Title: RHO1 – GTP-binding protein RHO1, Saccharomyces cerevisiae

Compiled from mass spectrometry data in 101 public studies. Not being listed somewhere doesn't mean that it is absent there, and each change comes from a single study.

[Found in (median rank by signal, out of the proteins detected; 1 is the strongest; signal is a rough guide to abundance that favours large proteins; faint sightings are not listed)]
- cultured cells  no. 550 of 3000 (83 studies, middle half 400 to 800)
- colonies  no. 500 of 2500 (1 study)
- meiotic cells  no. 700 of 2600 (1 study)

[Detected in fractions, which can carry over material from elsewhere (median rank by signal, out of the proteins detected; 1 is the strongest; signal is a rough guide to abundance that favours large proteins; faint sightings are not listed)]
- cultured cells, vacuolar membrane  no. 54 of 2600 (1 study)
- cultured cells, 6,000 g pellet  no. 120 of 4000 (1 study)
- cultured cells, 12,000 g pellet  no. 170 of 3600 (1 study)
- cultured cells, 3,000 g pellet  no. 210 of 3900 (1 study)
- cultured cells, 1,000 g pellet  no. 220 of 3900 (1 study)
- cultured cells, mitochondria  no. 190 of 2700 (6 studies, 87 to 310)
- cultured cells, insoluble fraction  no. 260 of 3000 (2 studies, 240 to 280)
- cultured cells, 24,000 g pellet  no. 330 of 3400 (1 study)
- cultured cells, pellet fraction (high molecular weight complexes)  no. 170 of 830 (1 study)
- cultured cells, vacuoles  no. 220 of 1200 (3 studies, 32 to 280)
- cultured cells, nucleus  no. 560 of 3400 (2 studies, 190 to 930)
- cultured cells, ER membranes, Elo3 immunoisolation  no. 540 of 2100 (1 study)
- cultured cells, soluble fraction  no. 520 of 1800 (1 study)
- cultured cells, ER membranes, Rtn1 immunoisolation  no. 590 of 2300 (1 study)
- cultured cells, carbonate-washed membranes  no. 840 of 2900 (1 study)

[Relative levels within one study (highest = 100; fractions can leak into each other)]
- fractions of cultured cells: ER membranes, Rtn1 immunoisolation 100, carbonate-washed membranes 73, crude membranes 43, whole 21
- fractions of cultured cells: 100 kDa filter retentate 100, 50 kDa filter retentate 14, 30 kDa filter retentate 12
- fractions of cultured cells: 6,000 g pellet 100, 1,000 g pellet 63, 3,000 g pellet 61, 12,000 g pellet 54, down to cytosol 1

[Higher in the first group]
- tunicamycin (4 h) vs untreated — wild-type Saccharomyces cerevisiae cells grown in SCD medium — 1.5-fold (n=4)
- nitrogen limitation (C/N 30) vs carbon limitation — Saccharomyces cerevisiae chemostat cultures at dilution rate 0.2 per hour — 1.6-fold (n=2)
- nitrogen limitation (C/N 50) vs carbon limitation — Saccharomyces cerevisiae chemostat cultures at dilution rate 0.2 per hour — 2.2-fold (n=2)
- nitrogen limitation (C/N 115) vs carbon limitation — Saccharomyces cerevisiae chemostat cultures at dilution rate 0.2 per hour — 2.6-fold (n=2)
- 12 °C vs 30 °C — Saccharomyces cerevisiae bioethanol strain Ethanol Red grown in anaerobic glucose-limited chemostats — 2.7-fold (n=3)
- 10 h vs 0 h in sporulation medium — diploid SK1 budding yeast cells — 1.6-fold (n=3)
- PMR1 deletion vs wild type — Saccharomyces cerevisiae cells grown on synthetic minimal glucose medium for 24 h — 1.6-fold (n=3)
- 2 ug/ml tunicamycin (3 h) vs untreated — whole-cell homogenate of Saccharomyces cerevisiae (strain SSY122) cells grown in SCD medium — 1.8-fold (n=3)

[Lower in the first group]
- desiccated and rehydrated soluble fraction vs total lysate — clarified lysate of Saccharomyces cerevisiae BY4742 cells from log-phase culture — 2-fold (n=3)
- antimycin A vs no antimycin A, 20 h glucose starvation — haploid Saccharomyces cerevisiae cells grown in SCD medium — 1.6-fold (n=4)

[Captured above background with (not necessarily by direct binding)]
- Pwp2-GFP pull-down vs GFP alone, both with b2-DHFR clogger induced — GFP-Trap pull-downs from baker's yeast cells — quantified only in Pwp2 clogger (n=4)

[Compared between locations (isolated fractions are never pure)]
- pellet vs supernatant fraction, unstressed — high-speed sedimentation fractions of cross-linked lysate of Saccharomyces cerevisiae cells expressing Myc-tagged Tpk3 — 3.8-fold higher (n=3)
- Elo3-isolated ER membranes vs whole cell lysate — Saccharomyces cerevisiae cells expressing Elo3 bait grown in SCD complete medium — 4.5-fold higher (n=3)
- Rtn1-isolated ER membranes vs whole cell lysate — Saccharomyces cerevisiae cells expressing Rtn1 bait grown in SCD complete medium — 4.4-fold higher (n=3)